# CRKL – CRK like proto-oncogene, adaptor protein, Sus scrofa

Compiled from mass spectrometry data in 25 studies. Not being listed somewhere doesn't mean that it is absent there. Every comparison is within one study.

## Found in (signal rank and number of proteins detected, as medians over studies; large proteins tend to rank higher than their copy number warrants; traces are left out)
- skeletal muscle; #670 of 3000 (1 study)
- longissimus dorsi muscle; #890 of 5100 (1 study)
- pancreatic ductal organoids; #1200 of 8300 (1 study)
- cerebral cortex; #1000 of 4600 (1 study)
- lung; #790 of 2800 (2 studies, 300 to 1300)
- ileum; #870 of 3300 (1 study)
- pancreas; #1300 of 6500 (2 studies, 1200 to 1400)
- fermented sausage (Sus scrofa with Lactococcus lactis); #750 of 1900 (1 study)
- caudate nucleus; #1200 of 5100 (1 study)
- pituitary gland; #1400 of 6400 (1 study)
- IPEC-J2 cells; #800 of 2000 (1 study)
- liver; #1300 of 5600 (1 study)
- lung; #1100 of 4200 (2 studies, 920 to 1400)
- airway leukocytes; #930 of 2400 (1 study)
- IPEC-J2 cells (Sus scrofa with Salmonella enterica); #850 of 2100 (1 study)
- peripheral blood mononuclear cells; #1100 of 2800 (1 study)
- lung lower lobe; #1200 of 3200 (1 study)
- stomach fundus; #1000 of 2400 (1 study)
- heart; #1000 of 2400 (1 study)
- lung upper lobe; #1200 of 2900 (1 study)
- anterior pituitary cells; #1800 of 6400 (1 study)
- vocal fold; #880 of 1600 (1 study)
- heart left ventricle; #1300 of 3500 (1 study)
- endometrium; #1800 of 5100 (1 study)
- duodenum; #1500 of 3500 (1 study)
- left atrium; #1900 of 5200 (1 study)
- proximal colon; #1600 of 3500 (1 study)
- right ventricle; #1900 of 5000 (1 study)
- right atrium; #2000 of 5200 (1 study)
- stomach pylorus; #1600 of 3000 (1 study)
- left ventricle; #2000 of 5000 (1 study)
- jejunum; #1700 of 3500 (1 study)
- cecum; #1700 of 3500 (1 study)
- granulosa cells; #2000 of 3700 (2 studies, 1700 to 2400)
- distal colon; #2100 of 3200 (1 study)